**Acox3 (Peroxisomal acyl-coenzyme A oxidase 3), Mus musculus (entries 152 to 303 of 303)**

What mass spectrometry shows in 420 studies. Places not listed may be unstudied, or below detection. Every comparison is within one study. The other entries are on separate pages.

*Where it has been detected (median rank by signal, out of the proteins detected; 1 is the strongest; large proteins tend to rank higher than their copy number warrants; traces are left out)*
forearm bone  rank 3500 of 6400 (1 study)
immortalized macrophages  rank 3100 of 4900 (1 study)
pelvis  rank 3400 of 6100 (1 study)
calvaria  rank 3000 of 4600 (1 study)
thoracic aorta  rank 3900 of 7900 (1 study)
colon  rank 3900 of 7500 (5 studies, 2500 to 4100)
liver sinusoidal endothelial cells  rank 3600 of 6500 (1 study)
cerebral cortex  rank 3700 of 7000 (4 studies, 3400 to 4400)
pluripotent stem cells  rank 3800 of 7000 (1 study)
Hoxb8 progenitor cells  rank 3100 of 4800 (1 study)
striatum  rank 4100 of 8300 (2 studies, 3300 to 5000)
thymus  rank 4000 of 7900 (2 studies, 4000 to 4100)
colon (Mus musculus with Citrobacter rodentium)  rank 3100 of 4700 (1 study)
lymph node T cells  rank 3900 of 7000 (1 study)
CD8+ T cells  rank 3800 of 6700 (7 studies, 2400 to 4500)
Th2 cells  rank 3900 of 7200 (2 studies, 3200 to 4700)
pericytes  rank 3400 of 5000 (1 study)
NIH-3T3 cells  rank 3500 of 5500 (2 studies, 2400 to 4600)
spinal cord stem cell cultures  rank 4200 of 7700 (1 study)
NSC-34 cells  rank 3800 of 6300 (1 study)
retina  rank 4100 of 7300 (1 study)
cortical neurons (Mus musculus with West Nile virus)  rank 3400 of 4800 (1 study)
stomach  rank 4300 of 7700 (3 studies, 3100 to 5100)
brain  rank 4100 of 6800 (16 studies, middle half 3700 to 4500)
tenocytes  rank 4000 of 6200 (1 study)
pancreatic islets  rank 4700 of 8500 (2 studies, 4300 to 5000)
primary neurons  rank 5000 of 9200 (1 study)
cortical neurons  rank 4800 of 8600 (1 study)
cerebellum  rank 4300 of 6900 (3 studies, 3700 to 4800)
hippocampal neurons  rank 4600 of 7300 (2 studies, 3700 to 5500)
mammary xenograft tumor (Homo sapiens with Mus musculus)  rank 4900 of 8300 (1 study)
mast cells  rank 4400 of 6600 (1 study)
embryo head  rank 4700 of 7400 (1 study)
hepatoma cells  rank 5200 of 8600 (1 study)

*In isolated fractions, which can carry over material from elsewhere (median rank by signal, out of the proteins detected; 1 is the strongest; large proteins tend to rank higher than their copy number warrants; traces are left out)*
splenic dendritic cells, intracellular compartment  rank 170 of 1500 (1 study)
bone marrow-derived dendritic cells, phagosomes  rank 260 of 2300 (1 study)
kidney, extracted fraction  rank 290 of 2300 (1 study)
bone marrow, membranes  rank 600 of 8500 (1 study)
placenta, extracellular vesicles  rank 240 of 1200 (1 study)
kidney, mitochondria  rank 240 of 1100 (2 studies, 90 to 400)
J774 macrophages, light membranes  rank 500 of 3100 (1 study)
bone marrow-derived macrophages, phagosomes  rank 480 of 2100 (1 study)
kidney, integral membranes  rank 510 of 1700 (1 study)
liver, mitochondria  rank 740 of 2600 (2 studies, 660 to 810)
kidney, nuclear extract  rank 1400 of 7200 (1 study)
heart left ventricle, soluble fraction  rank 1100 of 3800 (1 study)
liver, cytoplasm  rank 1700 of 6600 (1 study)
small intestinal epithelial cells, membranes  rank 1800 of 6400 (1 study)
brain microvessels, microvascular fragments  rank 2600 of 9100 (1 study)

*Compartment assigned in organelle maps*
peroxisome  kidney, liver, E14TG2a cells

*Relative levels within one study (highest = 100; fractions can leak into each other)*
kidney mitochondria 100, liver mitochondria 11, heart mitochondria 2, brown adipose tissue mitochondria 2
morula 100, 8-cell embryo 98, 4-cell embryo 92, 2-cell embryo 84, down to blastocyst 34
kidney 100, liver 18, brain 8
kidney 100, lung 31, spleen 20, thymus 3
4-cell embryo 100, morula 99, 8-cell embryo 94, late 2-cell embryo 88, down to blastocyst 42
kidney 100, liver 17, brain 10
kidney 100, gonadal adipose tissue 20, heart 17, subcutaneous white adipose tissue 12, down to brain 5
paw skin 100, dorsal root ganglion 67, dorsal spinal cord 38, sciatic nerve 26
fractions of 4T1 cells: motile vesicles 100, 2800 g pellet 68, blebbisomes 21, large extracellular vesicles 21, down to small extracellular vesicles 2

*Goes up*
mouse Ba/F3 cells expressing FLT3-ITD with the insertion in the juxtamembrane domain; quizartinib (24 h) vs untreated: 1.6-fold (n=4)
single pre-implantation mouse embryos; mTOR inhibitor (5 days) vs normal E4.5: 1.8-fold (n=4)
single pre-implantation mouse embryos; CPT1 inhibitor vs none, both under mTOR inhibitor for 5 days: 1.9-fold (n=4)
brown adipose tissue of mice; Emc3 knockout vs floxed control: 2.5-fold (n=3)
corpus callosum of mice; lysolecithin lesion at 7 dpi vs no injection: 2.2-fold (n=4)
corpus callosum of mice; lysolecithin lesion at 14 dpi vs no injection: 2.1-fold (n=5)
mouse embryonic fibroblasts and early iPSC colonies during reprogramming with Yamanaka factors; CYLD-deficient vs wild-type, day 3 of reprogramming: 1.5-fold (n=3)
epididymal visceral white adipose tissue of mice; 4 weeks high-fat diet then 4 weeks chow vs 8 weeks regular chow: 1.6-fold (n=5)
mouse EPP2 pancreatic cancer cells with doxycycline-induced Cas9; Elp3 knockout vs control, both with 50 nM rapamycin: 1.7-fold (n=5)
mouse EPP2 pancreatic cancer cells with doxycycline-induced Cas9; 50 nM rapamycin (40 h) vs DMSO in Ctu1 knockout cells: 2.3-fold (n=5)
mouse EPP2 pancreatic cancer cells with doxycycline-induced Cas9; 50 nM rapamycin (40 h) vs DMSO in Elp3 knockout cells: 1.8-fold (n=5)
gastrocnemius muscle of adult male mice; fish-oil omega-3 diet vs control high-fat diet, in muscle-specific Taz knockout: 1.6-fold (n=5)
hearts of 26-day-old Bud23 fl/fl mice; Bud23 knockout (Mck-Cre) vs Cre-negative littermate control: quantified only in Bud23 knockout (n=3)
heart tissue of mice; heterozygous Chchd10 mutant knock-in vs wild type: 1.8-fold (n=4)
heart of young mice; cardiac-specific Cox10 knockout vs wild type: 1.5-fold (n=5)
NP-40 soluble fraction of left ventricles of 14-17 week old mice; Rbm20 P635L knock-in vs wild type: 1.4-fold (n=6)
NP-40 soluble fraction of left ventricles of 14-17 week old mice; Rbm20 R636Q knock-in vs wild type: 1.4-fold (n=6)
neutrophils differentiated from mouse Hoxb8 cells for 4 days vs mouse Hoxb8 cell-derived progenitors, before differentiation; day 4 neutrophils vs day 0 progenitors, control cells: 4.2-fold (n=3)
mini-gut organoids grown from mouse Lgr5+ intestinal stem cells in Matrigel; differentiated enterocyte-like state (Wnt inhibition with IWP-2) vs crypt-like state (Wnt stimulation with CHIR99021): 1.6-fold (n=3)
mini-gut organoids grown in Matrigel from mouse Lgr5+ intestinal stem cells; differentiated (Wnt inhibition, IWP-2) vs crypt-like (Wnt stimulation, CHIR99021): 1.6-fold (n=3)
small intestinal organoids from VillinCreER T2 Cdk8 flox/flox Cdk19 knockout mice; 4-OHT-induced Cdk8 deletion (Cdk8/19 knockout) vs ethanol vehicle: 1.6-fold (n=3)
kidney of C57BL/6J mice; 4 weeks vs 1 week of age: 4.6-fold (n=10)
liver of C57BL/6J mice; 4 weeks vs 1 week of age: 1.8-fold (n=10)
livers of adult female mice after 24 h fasting; hepatocyte Tsc1 knockout vs wild type: 1.6-fold (n=4)
livers of adult female mice after 24 h fasting; hepatocyte Tsc1 knockout with RagA GTP vs wild type: 1.4-fold (n=4)
cytoplasmic fraction of livers from 3-month-old C57BL/6 mice; hepatocyte-specific Atg7 knockout vs control: 3.5-fold
cytoplasmic fraction of livers from 3-month-old C57BL/6 mice; hepatocyte Atg7 knockout with p62 S351A vs control: 4-fold
cytoplasmic fraction of livers from 3-month-old C57BL/6 mice; hepatocyte Atg7 knockout with p62 T352A vs control: 2.7-fold
lung tissue of mice; bleomycin vs saline, in Vcan heterozygous mice: 2.4-fold (n=3)
CD11b-positive microglia isolated from cerebrum of mice; APP NL-G-F knock-in vs wild type, 12 months old: 1.8-fold (n=3)
oocytes isolated from mouse ovaries; postnatal day 5 vs day 2: 20-fold (n=6)
oocytes isolated from mouse ovaries; postnatal day 10 vs day 5: 1.6-fold (n=6)
oocytes isolated from mouse ovaries; postnatal day 15 vs day 10: 2.7-fold (n=6)
pancreas of mice; cerulein-induced acute pancreatitis vs sham: 1.6-fold (n=6)
pancreatic islets of female mice; beta-cell Vps41 knockout vs floxed control: 4.5-fold (n=3)
tibialis anterior skeletal muscle of adult mice; p300/CBP double knockout (day 5) vs wild type: 1.4-fold (n=3)
spleen of C57BL/6J mice; 4 weeks vs 1 week of age: 2.1-fold (n=10)
splenic B cells from adult C57BL/6J mice; fluvastatin pre-treatment vs none, both LPS + IL-4 in cholesterol-free medium: 1.5-fold (n=4)
subcutaneous white adipose tissue of adult male C57BL/6 mice; high-fat diet vs control diet: 1.5-fold (n=6)
subcutaneous white adipose tissue of adult male C57BL/6 mice; high-fat diet in low responders vs control diet: 1.6-fold (n=5)
testes of adult mice; Mov10l1 conditional knockout vs littermate control: 1.7-fold (n=5)

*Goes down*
primary B cells from mouse lymph nodes, activated in culture; LPS + IL-4 stimulation vs naive: 1.9-fold (n=3)
primary B cells from mouse lymph nodes; activated vs naive: 2.1-fold (n=3)
CD19+ B cells sorted from lymph nodes of adult C57BL/6 mice; LPS and IL-4 (24 h) vs naive: 1.7-fold (n=3)
B cells purified from lymph nodes of adult C57BL/6 mice; anti-CD40 + IL-4 (40 h) vs naive: 1.6-fold (n=3)
B cells purified from lymph nodes of adult C57BL/6 mice; anti-IgM (40 h) vs naive: 1.7-fold (n=3)
B cells purified from lymph nodes of adult C57BL/6 mice; anti-IgM + anti-CD40 (40 h) vs naive: 2.4-fold (n=3)
B cells purified from lymph nodes of adult C57BL/6 mice; anti-IgM + anti-CD40 + IL-4 (40 h) vs naive: 3.5-fold (n=3)
B cells purified from lymph nodes of adult C57BL/6 mice; anti-IgM + IL-4 (40 h) vs naive: 2.5-fold (n=3)
blastocysts from C57BL/6J female x PWK/PhJ male mice, cultured in vitro from 8-cell embryos vs full-grown oocytes of C57BL/6J female mice; blastocyst vs full-grown oocyte: 8.2-fold (n=2)
primary CD4+ T cells from mice transduced with an empty vector; CD3/CD28 activation for 48 h vs non-stimulated, empty vector: 2.1-fold (n=4)
CD8+ T cells from wild-type mice; CD3/CD28 stimulation for 48 h vs not stimulated, Foxk1 knockout: 3.5-fold (n=4)
mouse embryonic stem cells (E14TG2a) differentiated towards epiblast-like cells; 24 h of epiblast-like cell induction vs untreated: 1.9-fold (n=4)
mouse embryonic stem cells (E14TG2a) differentiated towards epiblast-like cells; 48 h of epiblast-like cell induction vs untreated: 15-fold (n=4)
mouse embryonic stem cells (E14TG2a) differentiated towards epiblast-like cells; 72 h of epiblast-like cell induction vs untreated: 23-fold (n=4)
immortalized adult-derived mouse microglial (IMG) cells; LPS (24 h) vs untreated, in wild type cells: 2-fold (n=3)
immortalized adult-derived mouse microglial (IMG) cells; LPS (24 h) vs untreated, in Kdm5b knockout cells: 1.9-fold (n=3)
immortalized mouse macrophages (wild type); LPS (6 h) vs untreated: 5.6-fold (n=3)
immortalized mouse macrophages (wild type); LPS (24 h) vs untreated: 5-fold (n=3)
immortalized mouse macrophages with CRISPR MARCKS knockout; LPS (6 h) vs untreated, in MARCKS knockout cells: 2.4-fold (n=3)
immortalized mouse macrophages with CRISPR MARCKS knockout; LPS (24 h) vs untreated, in MARCKS knockout cells: 11-fold (n=3)
kidney of adult mice; unilateral ureteral obstruction vs sham operation: 8.7-fold (n=5)
Slc33a1 knockout KPK mouse lung cancer cells; Slc33a1 knockout with empty vector vs Slc33a1 cDNA add-back: 1.5-fold (n=3)
mitochondria isolated from liver of adult C3H/HeJ mice; DEN-induced tumor vs saline-treated liver: 3-fold (n=8)
liver of male C57BL/6 mice; CCl4 vs olive oil control: 1.4-fold (n=3)
lungs of adult mice with doxycycline-inducible Nedd4-2 deletion in lung epithelial cells and littermate controls; pirfenidone vs vehicle in Nedd4-2 conditional knockout mice: 1.7-fold (n=8)
oocyte-like cells (mini-oocytes) induced in culture from mouse embryonic stem cells vs fully grown oocytes collected from ovaries of mice; 4F mini-oocytes (day 21) vs in vivo fully grown oocytes: 15-fold (n=3)
oocyte-like cells (mini-oocytes) induced in culture from mouse embryonic stem cells vs fully grown oocytes collected from ovaries of mice; 8F mini-oocytes (day 21) vs in vivo fully grown oocytes: 11-fold (n=3)
back skin of adult mice; imiquimod with vehicle gel vs vehicle gel only: 2.6-fold (n=6)
sorted male germ cells from mouse testis; zygotene vs leptotene spermatocytes: quantified only in Leptotene (n=3)
testis of 11-month-old male mice; human aromatase overexpression (AROM+) vs wild type: 2.9-fold (n=3)

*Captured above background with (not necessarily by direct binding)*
anti-FLAG pull-downs from cultured mouse primary neurons; FLAG-Egr1-uORF pull-down vs NIF control pull-down, with 1 h cLTP: quantified only in uORF cLTP (n=3)

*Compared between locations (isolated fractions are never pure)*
extracellular vesicles from mouse 4T1 breast cancer cells; MoVes vs small EVs: 40-fold higher (n=3)
extracellular vesicles from mouse 4T1 breast cancer cells; MoVes vs large EVs: 4.2-fold higher (n=3)
Mus musculus; brain capillary fraction vs whole brain lysate: 2-fold higher (n=4)
Mus musculus; isolated brain endothelial cells vs full brain tissue: 2.6-fold higher (n=4)
Mus musculus; GFP-positive interneurons vs GFP-negative cells, both sham: 3.4-fold lower (n=6)
Mus musculus; cTECs vs mTECs: 1.6-fold lower (n=3)
Mus musculus; dorsal spinal cord vs dorsal root ganglia: 1.7-fold lower (n=6)
Mus musculus mitochondria; kidney vs liver: 8.2-fold higher (n=5)
Mus musculus; kidney vs brain: 12-fold higher (n=2)
Mus musculus; kidney vs brain: 9.4-fold higher (n=2)
Mus musculus nuclear extract; kidney vs liver, ZT4: 7.6-fold higher (n=3)
Mus musculus nuclear extract; kidney vs liver, ZT7: 13-fold higher (n=3)
Mus musculus nuclear extract; kidney vs liver, ZT10: 8.1-fold higher (n=3)
heart tissue of mice; left atrium vs left ventricle: 2.1-fold lower (n=3)
Mus musculus mitochondria; liver vs heart: 4.5-fold higher (n=5)
hepatocytes sorted by CD73 and E-cadherin from mouse liver; lobule layer 8 vs lobule layer 1: 2.1-fold lower (n=5)
Mus musculus; liver vs brain: 2.1-fold higher (n=2)
Mus musculus; liver vs brain: 1.6-fold higher (n=2)
Mus musculus; lung vs kidney: 3.6-fold lower (n=3)
Mus musculus; pDC vs cDC1: 2.5-fold lower (n=4)
Mus musculus; thymus vs spleen: 7.5-fold lower (n=3)